**Sphingomyelin phosphodiesterase 2 (SMPD2), Homo sapiens**

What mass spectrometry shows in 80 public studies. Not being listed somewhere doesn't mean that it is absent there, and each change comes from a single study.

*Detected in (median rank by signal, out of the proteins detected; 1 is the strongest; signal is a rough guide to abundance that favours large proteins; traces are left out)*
  nasal epithelium ALI culture (Homo sapiens with Severe acute respiratory syndrome coronavirus 2)	no. 840 of 4300 (1 study)
  nasal epithelium ALI culture	no. 890 of 4300 (1 study)
  bronchial epithelial cells	no. 1400 of 3700 (1 study)
  OV231 cells	no. 2300 of 7200 (1 study)
  PEO1 cells	no. 2300 of 6300 (1 study)
  sperm	no. 2200 of 5000 (4 studies, 1700 to 2600)
  small airway	no. 1700 of 2600 (1 study)
  THP-1 macrophages	no. 2900 of 5900 (2 studies, 2400 to 3500)
  BT-20 cells	no. 3400 of 8100 (1 study)
  germinal vesicle oocytes	no. 3100 of 6000 (1 study)
  THP-1 macrophages (Homo sapiens with Vaccinia virus)	no. 3500 of 7200 (1 study)
  D283 Med cells	no. 4000 of 9600 (1 study)
  A549 cells (Homo sapiens with Influenza A virus)	no. 3900 of 8800 (2 studies, 1600 to 6200)
  head and neck squamous cell carcinoma tumor	no. 4300 of 9200 (1 study)
  monocyte-derived macrophages	no. 3000 of 4300 (1 study)
  MCF10A cells	no. 3600 of 6300 (1 study)
  SW1463 cells	no. 4400 of 8600 (1 study)
  MCF7 cells	no. 4500 of 8600 (1 study)
  OV81.2 cells	no. 4200 of 7200 (1 study)
  patient-derived tumoroids	no. 4000 of 6600 (1 study)
  OVCAR-3 cells	no. 4200 of 7300 (1 study)
  testis	no. 3800 of 5700 (1 study)
  SU.86.86 cells	no. 4500 of 7900 (1 study)
  MDA-MB-468 cells	no. 5200 of 11000 (1 study)
  proximal tubular epithelial cells	no. 4000 of 6400 (1 study)
  LNCaP cells	no. 4800 of 8800 (1 study)
  TT cells	no. 4600 of 8100 (1 study)
  HEK293 cells	no. 4500 of 7400 (2 studies, 3600 to 5500)
  NCI-H660 cells	no. 5100 of 9500 (1 study)
  iPSC-derived microglia	no. 4300 of 6500 (1 study)
  organotypic epidermis	no. 4400 of 6700 (1 study)
  cultured breast cell line	no. 4500 of 6900 (1 study)
  HUVEC	no. 4400 of 6500 (1 study)
  PANC-1 cells	no. 5100 of 8500 (2 studies, 5000 to 5100)
  Huh7 cells	no. 5100 of 8600 (2 studies, 4000 to 6200)
  LS1034 cells	no. 4900 of 7900 (1 study)
  SW620 cells	no. 4800 of 7200 (1 study)
  SK-MEL-28 cells	no. 5900 of 11000 (1 study)
  HMy2.C1R cells	no. 5100 of 7700 (1 study)
  CD4+ T cells	no. 5100 of 7700 (1 study)
  skin organoid epidermis	no. 4900 of 7100 (1 study)
  MCF7 and T47D cells	no. 5200 of 7400 (1 study)
  SW480 cells	no. 5600 of 8800 (2 studies, 5500 to 5700)
  induced pluripotent stem cells	no. 5400 of 8000 (1 study)
  MDA-MB-231 cells	no. 5900 of 9300 (2 studies, 5800 to 6000)
  iPSC-derived dopaminergic neurons	no. 5800 of 8800 (1 study)
  LS180 cells	no. 6400 of 11000 (1 study)
  HaCaT cells	no. 5600 of 8400 (1 study)
  HCT116 cells	no. 6100 of 9100 (2 studies, 5100 to 7200)
  Merkel cell carcinoma xenograft tumor (Homo sapiens with Mus musculus)	no. 7100 of 11000 (1 study)

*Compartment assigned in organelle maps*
  endoplasmic reticulum (UniProt gives cell membrane)	U2OS cells, A549 cells
  nuclear outer membrane-endoplasmic reticulum membrane network (UniProt gives cell membrane)	HEK293 cells

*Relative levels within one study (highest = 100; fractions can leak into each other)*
  HCC1419 cells 100, BT-20 cells 97, CAL-51 cells 67, MCF7 cells 66, down to MDA-MB-157 cells 43
  KOPN-8 cells 100, MHH-CALL-2 cells 83, LC4-1 cells 75, COG-LL-319h cells 69, down to BE-13 cells 31

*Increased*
  embryoid bodies differentiated from human hi12 iPSCs vs human hi12 induced pluripotent stem cells; embryoid bodies vs iPSCs: 1.7x (n=3)
  embryoid bodies differentiated from human HS980 embryonic stem cells vs human HS980 embryonic stem cells; embryoid body differentiation vs undifferentiated stem cells: 1.3x (n=3)
  human hTERT-RPE-1 cells synchronised with palbociclib; 15 h (M/early G1) vs 0 h after release from palbociclib arrest: 1.4x (n=2)
  human Ff-I01 iPSCs differentiated into hepatocyte-like cells in 2D culture; day 4 of differentiation vs day 0 iPSCs: 2.4x (n=2)
  human Ff-I01 iPSCs differentiated into hepatocyte-like cells in 2D culture; day 7 of differentiation vs day 0 iPSCs: 2.7x (n=3)
  human Ff-I01 iPSCs differentiated into hepatocyte-like cells in 2D culture; day 9 of differentiation vs day 0 iPSCs: 1.9x (n=3)
  human Ff-I01 iPSCs differentiated into hepatocyte-like cells in 2D culture; day 11 of differentiation vs day 0 iPSCs: 2.3x (n=3); this study has 3 more such comparisons
  human JMSU1 bladder cancer cells; erdafitinib-resistant vs parental: 1.7x (n=3)
  immortalized human KM155C25 skeletal muscle satellite cells; differentiation day 4 (96 h) vs proliferating myoblasts (day -1): 1.3x (n=3)
  human LNCaP cells grown in charcoal-stripped serum medium; 10 nM R1881 vs ethanol vehicle: 1.6x (n=3)
  human PANC-1 pancreatic carcinoma cells; vvDD-IL2 vaccinia virus infection vs mock: 1.3x (n=4)
  human PaTu-8902 pancreatic cancer cells; 500 nM brequinar (7 days) vs DMSO: 1.7x (n=3)
  human PaTu-8902 pancreatic cancer cells; 5 uM brequinar (7 days) vs DMSO: 1.7x (n=3)
  in vitro differentiated human SGBS adipocytes; 10 µM TBBPA vs DMSO (8 days): 1.7x (n=4)
  human SH-SY5Y neuroblastoma cells; differentiation for 10 days vs undifferentiated, wild type: 1.6x (n=3)
  human SK-MEL-2 melanoma cells; CDS2 knockout vs control sgRNA: 1.7x (n=4)
  PMA-differentiated human THP-1 macrophages vs human THP-1 cells; PMA-differentiated M0 macrophages vs undifferentiated THP-1 monocytes: 2x (n=3)
  human VCaP prostate cancer cells after 2 days in hormone-deprived medium; 1 nM R1881 for 28 h vs DMSO: 1.7x (n=3)

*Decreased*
  primary B cells isolated from human peripheral blood and cultured; EBV infection (4 days) vs uninfected: 1.8x (n=3)
  primary B cells isolated from human peripheral blood and cultured; EBV infection (7 days) vs uninfected: 2.1x (n=3)
  laser-microdissected epithelial cells from human fallopian tube lesions and high-grade serous carcinoma; STIL vs FOXJ1-negative epithelium: 2.2x (n=8)
  laser-microdissected epithelial cells from human fallopian tube lesions and high-grade serous carcinoma; invasive carcinoma vs FOXJ1-negative epithelium: 3.1x (n=6)
  human HCC827 lung adenocarcinoma cells; gefitinib-resistant HCC827/GR vs parental HCC827: 9.7x (n=3)
  H9 human embryonic stem cells differentiating into induced neurons by NGN2 induction; day 4 vs day 0 of neuronal differentiation: 1.6x (n=2)
  H9 human embryonic stem cells differentiating into induced neurons by NGN2 induction; day 6 vs day 0 of neuronal differentiation: 1.6x (n=2)
  H9 human embryonic stem cells differentiating into induced neurons by NGN2 induction; day 8 vs day 0 of neuronal differentiation: 1.3x (n=2)
  H9 human embryonic stem cells differentiating into induced neurons by NGN2 induction; day 10 vs day 0 of neuronal differentiation: 1.3x (n=2)
  H9 human embryonic stem cells differentiating into induced neurons by NGN2 induction; day 12 vs day 0 of neuronal differentiation: 1.4x (n=2)
  human induced pluripotent stem cells differentiated into keratinocytes in culture; day 17 of differentiation vs day 0: 1.6x (n=5)
  human K029A melanoma cells; chronic BRAF-inhibitor resistant vs parental, both DMSO-treated: 2.3x (n=3)
  mitochondria isolated from human MCF-7 cells; hypoxia (1% O2) vs normoxia: 3.2x
  tissue-engineered human veins; reconditioning with whole blood vs decellularized: 2.2x (n=15)

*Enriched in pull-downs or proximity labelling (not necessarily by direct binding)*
  immunoprecipitates from human EFE184 endometrial cancer cells; anti-p110alpha pull-down vs IgG control: quantified only in p110alpha IP (n=3)
  Strep-Tactin pull-downs from human HEK293 Jump-In cells expressing Strep-HA tagged bait; SLC6A8 wild-type pull-down vs GFP alone: quantified only in SLC6A8 WT (n=2)
  streptavidin pull-downs from ER membrane fractions of human HEK293T cells treated with oleic acid; TurboID-TMEM120A vs TurboID-NES: 43x (n=3)
  BioID proximity-labelled proteins from human T-REx HEK293 cells; NS2A BioID vs negative control: quantified only in NS2A (n=3)

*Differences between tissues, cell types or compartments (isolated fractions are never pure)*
  Homo sapiens CD4+ T cells; membrane/organelle fraction vs cytosol, resting cells: 4.6x higher (n=3)
  laser-microdissected epithelial cells from human fallopian tube lesions and high-grade serous carcinoma; FOXJ1-positive vs FOXJ1-negative epithelium: 2.7x higher (n=25)

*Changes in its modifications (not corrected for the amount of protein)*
  S80 and/or S86 phosphorylation (O60906): human RPE1 epithelial cells; DYRK1B-SFB overexpression (doxycycline, 36 h) vs DYRK1B control line: 2.1x lower (n=2)